# ENODL1 (Early nodulin-like protein 1) in Arabidopsis thaliana

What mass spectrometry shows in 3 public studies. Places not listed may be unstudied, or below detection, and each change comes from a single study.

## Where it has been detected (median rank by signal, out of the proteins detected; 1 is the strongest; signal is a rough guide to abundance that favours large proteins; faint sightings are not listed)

  leaf trichomes | #430 of 940 (1 study)
  leaf | #2200 of 3700 (1 study)

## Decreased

  imbibed (48 h) vs after-ripened seeds, monosomal fraction — seeds of Arabidopsis thaliana accession Cvi-0 — quantified only in Cvi AR mono (n=3)